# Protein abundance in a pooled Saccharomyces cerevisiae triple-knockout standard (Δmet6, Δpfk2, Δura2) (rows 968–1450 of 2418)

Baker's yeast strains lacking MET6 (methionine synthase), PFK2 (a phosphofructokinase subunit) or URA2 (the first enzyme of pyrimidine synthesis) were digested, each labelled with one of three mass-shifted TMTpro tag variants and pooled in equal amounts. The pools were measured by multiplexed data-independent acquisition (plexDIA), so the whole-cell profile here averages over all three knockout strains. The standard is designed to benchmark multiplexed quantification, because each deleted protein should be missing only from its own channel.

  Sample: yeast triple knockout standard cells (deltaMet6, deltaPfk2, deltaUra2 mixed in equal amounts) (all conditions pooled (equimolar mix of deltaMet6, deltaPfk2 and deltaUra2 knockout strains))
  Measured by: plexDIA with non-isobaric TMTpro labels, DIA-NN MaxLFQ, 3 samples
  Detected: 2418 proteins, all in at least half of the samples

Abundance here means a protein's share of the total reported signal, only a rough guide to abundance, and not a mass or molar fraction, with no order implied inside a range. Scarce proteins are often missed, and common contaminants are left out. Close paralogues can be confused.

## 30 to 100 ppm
AAC1 (ADP,ATP carrier protein 1); ABF1 (ARS-binding factor 1); ABP140 (tRNA(Thr) (cytosine(32)-N(3))-methyltransferase); ACP1 (Acyl carrier protein, mitochondrial); ADD66 (Proteasome assembly chaperone 2); ADE8 (Phosphoribosylglycinamide formyltransferase); ADI1 (Acireductone dioxygenase); AIM21 (Altered inheritance of mitochondria protein 21); AIM24 (Altered inheritance of mitochondria protein 24, mitochondrial); AIM46 (Altered inheritance of mitochondria protein 46, mitochondrial); AIM7 (Protein AIM7); AKL1 (Serine/threonine-protein kinase AKL1); ALE1 (Lysophospholipid acyltransferase); ALG9 (Alpha-1,2-mannosyltransferase ALG9); ALT1 (Alanine aminotransferase, mitochondrial); ALT2 (Inactive alanine aminotransferase); AMD1 (AMP deaminase); AOS1 (DNA damage tolerance protein RHC31); APA2 (Diadenosine 5',5'''-P1,P4-tetraphosphate phosphorylase 2); APD1 (Actin patches distal protein 1); ARG5,6 (Protein ARG5,6, mitochondrial); ARG7 (Arginine biosynthesis bifunctional protein ArgJ, mitochondrial); ARO7 (Chorismate mutase); ARO9 (Aromatic amino acid aminotransferase 2); ARX1 (Probable metalloprotease ARX1); ASF1 (Histone chaperone ASF1); AST2 (Protein AST2).
ATG27 (Autophagy-related protein 27); ATG33 (Autophagy-related protein 33); ATG34 (Autophagy-related protein 34); ATP11 (Protein ATP11, mitochondrial); ATP14 (ATP synthase subunit H, mitochondrial); BCH1 (Protein BCH1); BCP1 (Protein BCP1); BNA3 (Probable kynurenine--oxoglutarate transaminase BNA3); BRE5 (UBP3-associated protein BRE5); BRO1 (Vacuolar-sorting protein BRO1); BUG1 (Binder of USO1 and GRH1 protein 1); BZZ1 (Protein BZZ1); CAB5 (Dephospho-CoA kinase CAB5); CCS1 (Superoxide dismutase 1 copper chaperone); CDC10 (Cell division control protein 10); CDC11 (Cell division control protein 11); CDC21 (Thymidylate synthase); CDC28 (Cyclin-dependent kinase 1); CDC53 (Cell division control protein 53); CDC55 (Protein phosphatase PP2A regulatory subunit B); CHS5 (Chitin biosynthesis protein CHS5); CIR1 (Probable electron transfer flavoprotein subunit beta); CIT2 (Citrate synthase, peroxisomal); CKA1 (Casein kinase II subunit alpha); CKA2 (Casein kinase II subunit alpha'); CKB2 (Casein kinase II subunit beta'); CMD1 (Calmodulin).
CMK1 (Calcium/calmodulin-dependent protein kinase I); CNA1 (Serine/threonine-protein phosphatase 2B catalytic subunit A1); COA1 (Cytochrome c oxidase assembly factor 1); COA6 (Cytochrome c oxidase assembly factor 6); COQ11 (MIOREX complex component 2); COQ5 (2-methoxy-6-polyprenyl-1,4-benzoquinol methylase, mitochondrial); COX15 (Heme A synthase COX15); COX2 (Cytochrome c oxidase subunit 2); COX20 (Cytochrome c oxidase assembly protein COX20, mitochondrial); COX4 (Cytochrome c oxidase subunit 4, mitochondrial); COX5B (Cytochrome c oxidase subunit 5B, mitochondrial); COX6 (Cytochrome c oxidase subunit 6, mitochondrial); CPT1 (Cholinephosphotransferase 1); CRC1 (Mitochondrial carnitine carrier); CSR1 (Phosphatidylinositol transfer protein CSR1); CTF4 (DNA polymerase alpha-binding protein); CUP1-1 (Copper metallothionein 1-1); CWH43 (Protein CWH43); CYC8 (General transcriptional corepressor CYC8); DAL2 (Allantoicase); DAL3 (Ureidoglycolate lyase); DAP2 (Dipeptidyl aminopeptidase B); DBP1 (ATP-dependent RNA helicase DBP1); DBP2 (ATP-dependent RNA helicase DBP2); DCI1 (Delta(3,5)-Delta(2,4)-dienoyl-CoA isomerase); DCP2 (m7GpppN-mRNA hydrolase); DDI1 (DNA damage-inducible protein 1).
DDP1 (Diphosphoinositol polyphosphate phosphohydrolase DDP1); DDR48 (Stress protein DDR48); DJP1 (DnaJ-like protein 1); DLD2 (D-2-hydroxyglutarate--pyruvate transhydrogenase DLD2); DOA1 (Protein DOA1); DOP1 (Protein DOP1); DOT5 (Peroxiredoxin DOT5); DPL1 (Sphingosine-1-phosphate lyase); DSK2 (Ubiquitin domain-containing protein DSK2); DST1 (Transcription elongation factor S-II); EBP2 (rRNA-processing protein EBP2); ECI1 (3,2-trans-enoyl-CoA isomerase); EFM4 (Protein-lysine N-methyltransferase EFM4); EFM5 (Protein-lysine N-methyltransferase EFM5); EHD3 (Small ribosomal subunit protein mS47); EHT1 (Medium-chain fatty acid ethyl ester synthase/esterase 2); ELO1 (Fatty acid elongase 1); ELO3 (Fatty acid elongase 3); EMC10 (Endoplasmic reticulum membrane protein complex subunit 10); EMC2 (ER membrane protein complex subunit 2); EMC5 (ER membrane protein complex subunit 5); EMG1 (Ribosomal RNA small subunit methyltransferase NEP1); EMP47 (Protein EMP47); EMW1 (Essential for maintenance of the cell wall protein 1); END3 (Actin cytoskeleton-regulatory complex protein END3); ENT2 (Epsin-2); ENT3 (Epsin-3).
ENT5 (Epsin-5); ERG12 (Mevalonate kinase); ERP4 (Protein ERP4); ETT1 (Enhancer of translation termination 1); EUG1 (Protein disulfide-isomerase EUG1); EXG1 (Glucan 1,3-beta-glucosidase I/II); EXP1 (ER export of PMA1 protein 1); FAA2 (Long-chain-fatty-acid--CoA ligase 2); FKS1 (1,3-beta-glucan synthase component FKS1); FMP10 (Uncharacterized mitochondrial membrane protein FMP10); FMP40 (Protein adenylyltransferase SelO, mitochondrial); FMP41 (Oxaloacetate tautomerase FMP41, mitochondrial); FOL2 (GTP cyclohydrolase 1); FRA1 (Putative Xaa-Pro aminopeptidase FRA1); FSH1 (Family of serine hydrolases 1); FUB1 (Silencing boundary-establishment protein FUB1); GAP1 (General amino-acid permease GAP1); GAR1 (H/ACA ribonucleoprotein complex subunit GAR1); GCD6 (Translation initiation factor eIF2B subunit epsilon); GCD7 (Translation initiation factor eIF2B subunit beta); GCN20 (Protein GCN20); GCN3 (Translation initiation factor eIF2B subunit alpha); GCS1 (ADP-ribosylation factor GTPase-activating protein GCS1); GET1 (Golgi to ER traffic protein 1); GGA1 (ADP-ribosylation factor-binding protein GGA1); GGA2 (ADP-ribosylation factor-binding protein GGA2); GGC1 (Mitochondrial GTP/GDP carrier protein 1).
GIM4 (Prefoldin subunit 2); GIM5 (Prefoldin subunit 5); GIS2 (Zinc finger protein GIS2); GLC8 (Protein GLC8); GLG1 (Glycogenin-1); GLO3 (ADP-ribosylation factor GTPase-activating protein GLO3); GLO4 (Hydroxyacylglutathione hydrolase, mitochondrial); GOS1 (Golgi SNAP receptor complex member 1); GPA2 (Guanine nucleotide-binding protein alpha-2 subunit); GRX4 (Monothiol glutaredoxin-4); GRX5 (Monothiol glutaredoxin-5, mitochondrial); GSH2 (Glutathione synthetase GSH2); GSY1 (Glycogen [starch] synthase isoform 1); GTS1 (Protein GTS1); HBS1 (Elongation factor 1 alpha-like protein); HEM13 (Oxygen-dependent coproporphyrinogen-III oxidase); HEM3 (Porphobilinogen deaminase); HHO1 (Histone H1); HIS6 (1-(5-phosphoribosyl)-5-[(5-phosphoribosylamino)methylideneamino] imidazole-4-carboxamide isomerase); HMT1 (Protein arginine N-methyltransferase 1); HOM3 (Aspartokinase); HPA3 (D-amino-acid N-acetyltransferase HPA3); HRB1 (Serine/arginine (SR)-type shuttling mRNA binding protein HRB1); HRK1 (Serine/threonine-protein kinase HRK1); HSP33 (Probable glutathione-independent glyoxalase HSP33); ICL2 (Mitochondrial 2-methylisocitrate lyase ICL2); IDP3 (Isocitrate dehydrogenase [NADP]).
IGD1 (Inhibitor of glycogen debranching 1); IGO1 (mRNA stability protein IGO1); IGO2 (mRNA stability protein IGO2); IKI3 (Elongator complex protein 1); IRA1 (Inhibitory regulator protein IRA1); JEN1 (Carboxylic acid transporter protein homolog); KAE1 (tRNA N6-adenosine threonylcarbamoyltransferase); KAP104 (Importin subunit beta-2); KEL1 (Kelch repeat-containing protein 1); KEL3 (Kelch repeat-containing protein 3); KRE2 (Glycolipid 2-alpha-mannosyltransferase); KRR1 (KRR1 small subunit processome component); KTR3 (Probable mannosyltransferase KTR3); LCB1 (Serine palmitoyltransferase 1); LCB2 (Serine palmitoyltransferase 2); LHS1 (Heat shock protein 70 homolog LHS1); LSB5 (LAS seventeen-binding protein 5); LSM2 (LSM complex subunit LSM2); LSM4 (LSM complex subunit LSM4); LSM7 (LSM complex subunit LSM7); LST8 (Target of rapamycin complex subunit LST8); LYS20 (Homocitrate synthase, cytosolic isozyme); MAD1 (Spindle assembly checkpoint component MAD1); MAP1 (Methionine aminopeptidase 1); MAS1 (Mitochondrial-processing peptidase subunit beta); MAS2 (Mitochondrial-processing peptidase subunit alpha); MCA1 (Metacaspase-1).
MDN1 (Midasin); MEF1 (Elongation factor G, mitochondrial); MET18 (DNA repair/transcription protein MET18/MMS19); MGR3 (Mitochondrial inner membrane i-AAA protease supercomplex subunit MGR3); MIC27 (MICOS complex subunit MIC27); MIS1 (C-1-tetrahydrofolate synthase, mitochondrial); MLC1 (Myosin light chain 1); MNN2 (Alpha-1,2-mannosyltransferase MNN2); MOG1 (Nuclear import protein MOG1); MPC3 (Mitochondrial pyruvate carrier 3); MPD2 (Protein disulfide isomerase MPD2); MRPL17 (Large ribosomal subunit protein mL46); MRT4 (Ribosome assembly factor MRT4); MSC3 (Meiotic sister-chromatid recombination protein 3); MSC7 (Putative aldehyde dehydrogenase-like protein YHR039C); MSN5 (Protein MSN5); MSS116 (ATP-dependent RNA helicase MSS116, mitochondrial); MSS51 (Protein MSS51, mitochondrial); MTR2 (mRNA transport regulator MTR2); MXR1 (Peptide methionine sulfoxide reductase); MXR2 (Peptide methionine sulfoxide reductase 2); MYO3 (Myosin-3); MYO5 (Myosin-5); NAB2 (Nuclear polyadenylated RNA-binding protein NAB2); NAB3 (Nuclear polyadenylated RNA-binding protein 3); NAT1 (N-terminal acetyltransferase A complex subunit NAT1); NHP6B (Non-histone chromosomal protein 6B).
NIC96 (Nucleoporin NIC96); NIP7 (60S ribosome subunit biogenesis protein NIP7); NIT3 (Omega-amidase NIT3); NMA1 (Nicotinamide/nicotinic acid mononucleotide adenylyltransferase 1); NOP10 (H/ACA ribonucleoprotein complex subunit NOP10); NOP15 (Ribosome biogenesis protein 15); NOP2 (25S rRNA (cytosine(2870)-C(5))-methyltransferase); NPA3 (GPN-loop GTPase 1); NUP133 (Nucleoporin NUP133); NUP2 (Nucleoporin NUP2); NUP49 (Nucleoporin NUP49/NSP49); NUP57 (Nucleoporin NUP57); NYV1 (Vacuolar v-SNARE NYV1); OPI10 (Protein OPI10); ORM2 (Protein ORM2); OSH2 (Oxysterol-binding protein homolog 2); OSH6 (Oxysterol-binding protein homolog 6); OSM1 (Fumarate reductase 2); OST1 (Dolichyl-diphosphooligosaccharide--protein glycosyltransferase subunit 1); OST3 (Dolichyl-diphosphooligosaccharide--protein glycosyltransferase subunit 3); OTU1 (Ubiquitin thioesterase OTU1); OXP1 (5-oxoprolinase); PAF1 (RNA polymerase II-associated protein 1); PAN5 (2-dehydropantoate 2-reductase); PAR32 (Protein PAR32); PBY1 (Probable tubulin--tyrosine ligase PBY1); PCM1 (Phosphoacetylglucosamine mutase).
PDC6 (Pyruvate decarboxylase isozyme 3); PDE2 (3',5'-cyclic-nucleotide phosphodiesterase 2); PDR16 (Phosphatidylinositol transfer protein PDR16); PDR5 (Pleiotropic ABC efflux transporter of multiple drugs); PDX1 (Pyruvate dehydrogenase complex protein X component, mitochondrial); PEP8 (Carboxypeptidase Y-deficient protein 8); PFD1 (Prefoldin subunit 1); PFK26 (6-phosphofructo-2-kinase 1); PGA2 (Processing of GAS1 and ALP protein 2); PGA3 (Plasma membrane-associated coenzyme Q6 reductase PGA3); PGM1 (Phosphoglucomutase 1); PHB1 (Prohibitin-1); PHM7 (Phosphate metabolism protein 7); PHO5 (Repressible acid phosphatase); PHO85 (Cyclin-dependent protein kinase PHO85); PHO91 (Low-affinity phosphate transporter PHO91); PIC2 (Mitochondrial phosphate carrier protein 2); PIN3 ([PSI+] inducibility protein 3); PLP2 (Phosducin-like protein 2); PMR1 (Calcium-transporting ATPase 1); PMT4 (Dolichyl-phosphate-mannose--protein mannosyltransferase 4); PNP1 (Purine nucleoside phosphorylase); PPH22 (Serine/threonine-protein phosphatase PP2A-2 catalytic subunit); PPT1 (Serine/threonine-protein phosphatase T); PRO1 (Glutamate 5-kinase); PRP43 (Pre-mRNA-splicing factor ATP-dependent RNA helicase PRP43); PRS2 (Ribose-phosphate pyrophosphokinase 2).
PRS5 (Ribose-phosphate pyrophosphokinase 5); PSG1 (PMA1 stabilization in the Golgi protein 1); PSK1 (Serine/threonine-protein kinase PSK1); PTC2 (Protein phosphatase 2C homolog 2); PTC3 (Protein phosphatase 2C homolog 3); PTC7 (Protein phosphatase 2C homolog 7, mitochondrial); PTK2 (Serine/threonine-protein kinase PTK2/STK2); PUF6 (Pumilio homology domain family member 6); PUS4 (tRNA pseudouridine synthase 4); PWP1 (Periodic tryptophan protein 1); PXP1 (2-hydroxyacyl-CoA lyase); PYK2 (Pyruvate kinase 2); RAD23 (UV excision repair protein RAD23); RAS1 (Ras-like protein 1); RAV1 (Regulator of V-ATPase in vacuolar membrane protein 1); RBG2 (Ribosome-interacting GTPase 2); RBK1 (Ribokinase); RBL2 (Tubulin-specific chaperone A); RCF1 (Respiratory supercomplex factor 1, mitochondrial); RCF2 (Respiratory supercomplex factor 2, mitochondrial); RDL2 (Thiosulfate sulfurtransferase RDL2, mitochondrial); REG1 (Resistance to glucose repression protein 1); RER1 (Protein RER1); RET3 (Coatomer subunit zeta); REX2 (Oligoribonuclease, mitochondrial); RFC3 (Replication factor C subunit 3); RGC1 (Regulator of the glycerol channel 1).
RIA1 (Ribosome assembly protein 1); RIB5 (Riboflavin synthase); ROT2 (Glucosidase 2 subunit alpha); RPA49 (DNA-directed RNA polymerase I subunit RPA49); RPB11 (DNA-directed RNA polymerase II subunit RPB11); RPB2 (DNA-directed RNA polymerase II subunit RPB2); RPB4 (DNA-directed RNA polymerase II subunit RPB4); RPB7 (DNA-directed RNA polymerase II subunit RPB7); RPC10 (DNA-directed RNA polymerases I, II, and III subunit RPABC4); RPC40 (DNA-directed RNA polymerases I and III subunit RPAC1); RPD3 (Histone deacetylase RPD3); RPN13 (26S proteasome regulatory subunit RPN13); RPO26 (DNA-directed RNA polymerases I, II, and III subunit RPABC2); RPT3 (26S proteasome regulatory subunit 6B homolog); RRB1 (Ribosome assembly protein RRB1); RRF1 (Ribosome-recycling factor, mitochondrial); RRP4 (Exosome complex component RRP4); RRP5 (rRNA biogenesis protein RRP5); RSC8 (Chromatin structure-remodeling complex protein RSC8); RSP5 (E3 ubiquitin-protein ligase RSP5); RTG2 (Retrograde regulation protein 2); SAF1 (SCF-associated factor 1); SAM2 (S-adenosylmethionine synthase 2); SAM50 (Sorting assembly machinery 50 kDa subunit); SBH1 (Protein transport protein SBH1); SCD6 (Protein SCD6); SCO2 (Protein SCO2, mitochondrial).
SDH5 (Succinate dehydrogenase assembly factor 2, mitochondrial); SDH6 (Succinate dehydrogenase assembly factor 1, mitochondrial); SDS23 (Protein SDS23); SDS24 (Protein SDS24); SEC11 (Signal peptidase complex catalytic subunit SEC11); SEC18 (Vesicular-fusion protein SEC18); SEC61 (Protein transport protein SEC61); SEC62 (Translocation protein SEC62); SEC63 (Protein translocation protein SEC63); SEC7 (ADP-ribosylation factor guanine nucleotide-exchange factor SEC7); SEC9 (Protein transport protein SEC9); SEG1 (Eisosome protein SEG1); SEH1 (Nucleoporin SEH1); SER3 (D-3-phosphoglycerate dehydrogenase 1); SEY1 (Protein SEY1); SFB3 (SED5-binding protein 3); SFH5 (Phosphatidylinositol transfer protein SFH5); SFT2 (Protein transport protein SFT2); SGN1 (RNA-binding protein SGN1); SGT1 (Protein SGT1); SHH4 (Mitochondrial inner membrane protein SHH4); SHS1 (Seventh homolog of septin 1); SIN3 (Transcriptional regulatory protein SIN3); SIP5 (Protein SIP5); SIT4 (Serine/threonine-protein phosphatase PP1-1); SKI2 (Antiviral helicase SKI2); SKI8 (Antiviral protein SKI8).
SLA1 (Actin cytoskeleton-regulatory complex protein SLA1); SLA2 (Protein SLA2); SLC1 (1-acyl-sn-glycerol-3-phosphate acyltransferase); SLT2 (Mitogen-activated protein kinase SLT2/MPK1); SNC1 (Synaptobrevin homolog 1); SNF1 (Carbon catabolite-derepressing protein kinase); SNF4 (5'-AMP-activated protein kinase subunit gamma); SNF7 (Vacuolar-sorting protein SNF7); SNZ3 (Probable pyridoxal 5'-phosphate synthase subunit SNZ3); SOL3 (6-phosphogluconolactonase 3); SOP4 (Protein SOP4); SPA2 (Protein SPA2); SPC3 (Signal peptidase complex subunit 3); SPN1 (Transcription factor SPN1); SPT5 (Transcription elongation factor SPT5); SQT1 (Ribosome assembly protein SQT1); SRM1 (Guanine nucleotide exchange factor SRM1); SRN2 (Protein SRN2); SRP40 (Suppressor protein SRP40); SSH1 (Sec sixty-one protein homolog); SSO1 (Protein SSO1); STE23 (A-factor-processing enzyme); SUB1 (RNA polymerase II transcriptional coactivator SUB1); SVL3 (Styryl dye vacuolar localization protein 3); SWH1 (Oxysterol-binding protein homolog 1); SWP1 (Dolichyl-diphosphooligosaccharide--protein glycosyltransferase subunit SWP1); SXM1 (Importin beta SMX1).
SYP1 (Suppressor of yeast profilin deletion); TAN1 (tRNA acetyltransferase TAN1); TAT1 (Valine/tyrosine/tryptophan amino-acid permease 1); TDA3 (Putative oxidoreductase TDA3); TED1 (Protein TED1); TES1 (Peroxisomal acyl-coenzyme A thioester hydrolase 1); TFG1 (Transcription initiation factor IIF subunit alpha); TGL1 (Sterol esterase TGL1); THI6 (Thiamine biosynthetic bifunctional enzyme); THO1 (Protein THO1); TIF4632 (Eukaryotic initiation factor 4F subunit p130); TIM10 (Mitochondrial import inner membrane translocase subunit TIM10); TIM13 (Mitochondrial import inner membrane translocase subunit TIM13); TIM23 (Mitochondrial import inner membrane translocase subunit TIM23); TIM44 (Mitochondrial import inner membrane translocase subunit TIM44); TIP41 (Type 2A phosphatase activator TIP41); TMT1 (Trans-aconitate 3-methyltransferase); TOM5 (Mitochondrial import receptor subunit TOM5); TOM71 (Protein TOM71); TOP2 (DNA topoisomerase 2); TOS1 (Probable circularly permuted 1,3-beta-glucanase TOS1); TPA1 (Prolyl 3,4-dihydroxylase TPA1); TPK2 (cAMP-dependent protein kinase type 2); TRM112 (Multifunctional methyltransferase subunit TRM112); TRM8 (tRNA (guanine-N(7)-)-methyltransferase); TRR2 (Thioredoxin reductase 2, mitochondrial); TSA2 (Peroxiredoxin TSA2).
TUM1 (Thiosulfate sulfurtransferase TUM1); TVP23 (Golgi apparatus membrane protein TVP23); TWF1 (Twinfilin-1); UBC8 (Ubiquitin-conjugating enzyme E2-24 kDa); UBC9 (SUMO-conjugating enzyme UBC9); UBP1 (Ubiquitin carboxyl-terminal hydrolase 1); UBP15 (Ubiquitin carboxyl-terminal hydrolase 15); UBP2 (Ubiquitin carboxyl-terminal hydrolase 2); UFD1 (Ubiquitin fusion degradation protein 1); UFD2 (E4 ubiquitin-protein ligase UFD2); UIP4 (ULP1-interacting protein 4); UTP25 (U3 small nucleolar RNA-associated protein 25); VIP1 (Inositol hexakisphosphate and diphosphoinositol-pentakisphosphate kinase); VPS13 (Intermembrane lipid transfer protein VPS13); VPS29 (Vacuolar protein sorting-associated protein 29); VPS74 (Vacuolar protein sorting-associated protein 74); VPS75 (Vacuolar protein sorting-associated protein 75); VTC2 (Vacuolar transporter chaperone complex subunit 2); VTC3 (Vacuolar transporter chaperone 3 complex subunit 3); WBP1 (Dolichyl-diphosphooligosaccharide--protein glycosyltransferase subunit WBP1); WRS1 (Tryptophan--tRNA ligase, cytoplasmic); WWM1 (WW domain-containing protein WWM1); XKS1 (Xylulose kinase); YBL029C-A (UPF0768 protein YBL029C-A); YBR085C-A (Uncharacterized protein YBR085C-A); YBR096W (Probable thioesterase YBR096W); YBR241C (Probable metabolite transport protein YBR241C).
YBR255C-A (Uncharacterized protein YBR255C-A); YBT1 (ATP-dependent bile acid permease); YCF1 (Metal resistance protein YCF1); YCK1 (Casein kinase I homolog 1); YDR262W (FAS1 domain-containing protein YDR262W); YER079W (Uncharacterized protein YER079W); YER134C (Putative magnesium-dependent phosphatase YER134C); YER156C (MYG1 protein YER156C); YFR016C (Uncharacterized protein YFR016C); YGL242C (Ankyrin repeat-containing protein YGL242C); YGR017W (Uncharacterized protein YGR017W); YGR026W (Uncharacterized membrane protein YGR026W); YGR111W (Uncharacterized protein YGR111W); YGR127W (Uncharacterized protein YGR127W); YGR210C (Uncharacterized GTP-binding protein YGR210C); YGR266W (Uncharacterized protein YGR266W); YHI9 (Uncharacterized isomerase YHI9); YHR097C (Uncharacterized protein YHR097C); YIL077C (PUP1 protein homolog); YIL108W (Putative zinc metalloproteinase YIL108W); YIR035C (Uncharacterized oxidoreductase YIR035C); YJL045W (Succinate dehydrogenase [ubiquinone] flavoprotein subunit 2, mitochondrial); YJL055W (LOG family protein YJL055W); YJR149W (Putative nitronate monooxygenase); YKL050C (Uncharacterized protein YKL050C); YKL063C (Uncharacterized protein YKL063C); YKL100C (Probable intramembrane protease YKL100C).
YKL187C (Uncharacterized protein YKL187C); YKR070W (Mitochondrial hydrolase YKR070W); YLR118C (Acyl-protein thioesterase 1); YLR179C (Uncharacterized protein YLR179C); YLR225C (Uncharacterized SVF1-like protein YLR225C); YLR257W (Uncharacterized protein YLR257W); YLR345W (Putative 6-phosphofructo-2-kinase/fructose-2,6-bisphosphatase YLR345W); YME1 (Mitochondrial inner membrane i-AAA protease supercomplex subunit YME1); YME2 (Mitochondrial escape protein 2); YMR178W (Uncharacterized protein YMR178W); YOL057W (Probable dipeptidyl peptidase 3); YOL098C (Uncharacterized protein YOL098C); YOR289W (Uncharacterized protein YOR289W); YPD1 (Phosphorelay intermediate protein YPD1); YPK1 (Serine/threonine-protein kinase YPK1); YPR063C (Uncharacterized protein YPR063C); YPR148C (Uncharacterized protein YPR148C); YPT31 (GTP-binding protein YPT31/YPT8); YPT6 (GTP-binding protein YPT6); YPT7 (Ypt/Rab-type GTPase YPT7); YRB2 (Ran-specific GTPase-activating protein 2); YSC84 (Protein YSC84); YTA12 (Mitochondrial inner membrane m-AAA protease component YTA12); YTM1 (Ribosome biogenesis protein YTM1).